**Citrate synthase (Tc00.1047053509801.30) in Trypanosoma cruzi [Q4CVJ5]**

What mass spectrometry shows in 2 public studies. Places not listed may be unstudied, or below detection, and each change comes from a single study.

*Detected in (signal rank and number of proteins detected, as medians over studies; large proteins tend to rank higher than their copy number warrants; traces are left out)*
• epimastigotes [no. 360 of 7500 (1 study)]
• trypomastigotes [no. 260 of 3400 (1 study)]
• amastigotes [no. 480 of 4700 (1 study)]
• cultured cells [no. 450 of 1900 (1 study)]